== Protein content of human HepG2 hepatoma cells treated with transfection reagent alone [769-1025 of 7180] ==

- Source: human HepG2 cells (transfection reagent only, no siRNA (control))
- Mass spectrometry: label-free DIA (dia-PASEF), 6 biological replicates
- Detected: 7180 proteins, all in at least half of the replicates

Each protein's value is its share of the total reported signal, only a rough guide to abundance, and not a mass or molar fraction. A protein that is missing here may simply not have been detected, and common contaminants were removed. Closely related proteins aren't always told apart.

- CNPY2 — 0.026%
- PABPN1 — 0.026%
- CTSC — 0.026%
- DNAJA1 — 0.026%
- GLS — 0.025%
- DYNC1H1 — 0.025%
- FN1 — 0.025%
- CD99 — 0.025%
- PRPF8 — 0.025%
- DLST — 0.025%
- SEC23A — 0.025%
- RAB18 — 0.025%
- ALDH5A1 — 0.025%
- ABCD3 — 0.025%
- EIF3D — 0.025%
- RAB5IF — 0.025%
- NAP1L1 — 0.025%
- COX6C — 0.025%
- PSMD4 — 0.025%
- UBQLN1 — 0.025%
- FARSB — 0.025%
- ALMS1 — 0.025%
- QARS1 — 0.025%
- SF1 — 0.025%
- NMT1 — 0.025%
- G3BP2 — 0.025%
- ARPC4 — 0.025%
- EIF3K — 0.025%
- CES2 — 0.024%
- SPCS3 — 0.024%
- SDHB — 0.024%
- RAB6A — 0.024%
- SNRPC — 0.024%
- MCM7 — 0.024%
- PDAP1 — 0.024%
- GNAI2 — 0.024%
- SUCLA2 — 0.024%
- PSMD1 — 0.024%
- TPM3 — 0.024%
- TKFC — 0.024%
- PGRMC2 — 0.024%
- SEC13 — 0.024%
- ARCN1 — 0.024%
- CYP27A1 — 0.024%
- RANGAP1 — 0.024%
- SCFD1 — 0.024%
- HSPB1 — 0.024%
- EIF5B — 0.024%
- AP2A2 — 0.024%
- BAZ1A — 0.024%
- USP7 — 0.024%
- TOMM70 — 0.024%
- EIF2S2 — 0.024%
- GMPS — 0.024%
- TOMM34 — 0.024%
- CHMP4B — 0.024%
- CEP85 — 0.024%
- TRIR — 0.024%
- XPO1 — 0.024%
- ZNF207 — 0.024%
- GLOD4 — 0.023%
- VSNL1 — 0.023%
- EBNA1BP2 — 0.023%
- RRP1B — 0.023%
- TLN1 — 0.023%
- PCNP — 0.023%
- MRPS23 — 0.023%
- MRPL12 — 0.023%
- UBE2D2 — 0.023%
- HNRNPUL2 — 0.023%
- FAH — 0.023%
- NUP93 — 0.023%
- PYCR2 — 0.023%
- PCYOX1 — 0.023%
- HSD17B12 — 0.023%
- TMED1 — 0.023%
- ATP5MF — 0.023%
- EFTUD2 — 0.023%
- IQGAP1 — 0.023%
- CPSF6 — 0.023%
- PABPC4 — 0.023%
- SLC16A1 — 0.023%
- YWHAB — 0.023%
- GARS1 — 0.023%
- PMPCB — 0.023%
- NUDT5 — 0.023%
- MRPS18A — 0.023%
- COLGALT1 — 0.023%
- ACSS3 — 0.023%
- DHCR7 — 0.023%
- ARPC2 — 0.023%
- UGP2 — 0.022%
- GRSF1 — 0.022%
- AHSA1 — 0.022%
- WDR43 — 0.022%
- UBE2I — 0.022%
- HPD — 0.022%
- EIF4B — 0.022%
- SF3A3 — 0.022%
- CORO1C — 0.022%
- NOMO1 — 0.022%
- NDUFV1 — 0.022%
- DNAJB11 — 0.022%
- HLA-A — 0.022%
- PSME2 — 0.022%
- ANPEP — 0.022%
- HSDL2 — 0.022%
- DNAJC3 — 0.022%
- MRPL15 — 0.022%
- U2AF2 — 0.022%
- ECI2 — 0.022%
- MCM2 — 0.022%
- DDX42 — 0.022%
- DDT — 0.022%
- ASPH — 0.022%
- RAB2A — 0.022%
- TMEM97 — 0.022%
- TJP2 — 0.022%
- CASP3 — 0.022%
- SAP18 — 0.022%
- KRAS — 0.022%
- IGF2BP3 — 0.022%
- SNU13 — 0.021%
- CALD1 — 0.021%
- SNRPA — 0.021%
- PCYT2 — 0.021%
- IQGAP2 — 0.021%
- PES1 — 0.021%
- RPS4Y1 — 0.021%
- ACOX1 — 0.021%
- MARS1 — 0.021%
- CFL2 — 0.021%
- SF3A2 — 0.021%
- COX5A — 0.021%
- MRPL38 — 0.021%
- FXR1 — 0.021%
- MCM3 — 0.021%
- UBFD1 — 0.021%
- GFPT1 — 0.021%
- CACYBP — 0.021%
- CENPF — 0.021%
- SNW1 — 0.021%
- GLG1 — 0.021%
- TMED2 — 0.021%
- SRRT — 0.021%
- DDX27 — 0.021%
- EIF5 — 0.021%
- ATP5PB — 0.021%
- RAB1B — 0.021%
- YARS1 — 0.021%
- CCAR2 — 0.021%
- GNAI3 — 0.021%
- SH3GL1 — 0.021%
- ATP6V1E1 — 0.021%
- CDK1 — 0.021%
- LARP1 — 0.02%
- NAT10 — 0.02%
- ACTR3 — 0.02%
- TRA2A — 0.02%
- SUCLG2 — 0.02%
- WFS1 — 0.02%
- PGM1 — 0.02%
- EIF4E — 0.02%
- ACAA1 — 0.02%
- EMC1 — 0.02%
- PLIN2 — 0.02%
- NIFK — 0.02%
- SLC35B2 — 0.02%
- JPT1 — 0.02%
- GRPEL1 — 0.02%
- PFAS — 0.02%
- EPS8L2 — 0.02%
- NDUFS7 — 0.02%
- DPP3 — 0.02%
- LUC7L2 — 0.02%
- AFG3L2 — 0.02%
- PC — 0.02%
- NOL7 — 0.02%
- AGRN — 0.02%
- DDX47 — 0.02%
- GMDS — 0.02%
- SPATS2L — 0.02%
- IARS2 — 0.02%
- ZNF326 — 0.02%
- HCFC1 — 0.02%
- MRPL11 — 0.02%
- MTHFD2 — 0.02%
- USP14 — 0.02%
- TMEM14C — 0.02%
- DNAJB1 — 0.02%
- EBP — 0.02%
- RPS6KA1 — 0.02%
- ACY1 — 0.02%
- PSPH — 0.02%
- AP2M1 — 0.02%
- MAOB — 0.02%
- CPOX — 0.02%
- TPR — 0.02%
- LRPAP1 — 0.02%
- ERO1A — 0.02%
- SON — 0.02%
- ARF4 — 0.02%
- ACTR1A — 0.02%
- WBP11 — 0.02%
- CIRBP — 0.02%
- TSFM — 0.02%
- CIAPIN1 — 0.02%
- PRPF6 — 0.02%
- ATP6V1A — 0.02%
- HSPA2 — 0.019%
- UQCRB — 0.019%
- EDF1 — 0.019%
- THUMPD1 — 0.019%
- MPDU1 — 0.019%
- CMPK1 — 0.019%
- CHCHD3 — 0.019%
- GMPR2 — 0.019%
- GFM1 — 0.019%
- TFG — 0.019%
- NDUFA9 — 0.019%
- MTHFD1L — 0.019%
- BZW1 — 0.019%
- CDH2 — 0.019%
- PFDN2 — 0.019%
- SAE1 — 0.019%
- QKI — 0.019%
- RANBP2 — 0.019%
- KPNA3 — 0.019%
- CRKL — 0.019%
- PUF60 — 0.019%
- PNN — 0.019%
- PMPCA — 0.019%
- NEDD8 — 0.019%
- SSR3 — 0.019%
- EIF4G2 — 0.019%
- RAVER1 — 0.019%
- ALDH3A2 — 0.019%
- CTNNB1 — 0.019%
- LAD1 — 0.019%
- RRP1 — 0.019%
- TMF1 — 0.019%
- CKB — 0.019%
- GSS — 0.019%
- SMARCC1 — 0.019%
- HDAC2 — 0.019%
- MVD — 0.019%
- SEPTIN2 — 0.019%
- FUBP3 — 0.019%
- IPO5 — 0.019%
- IDH3B — 0.019%
- HK2 — 0.019%
- EIF3F — 0.019%
- TIMM13 — 0.019%
- MPST — 0.019%
- GCC2 — 0.019%
- SQOR — 0.018%
- PSMB2 — 0.018%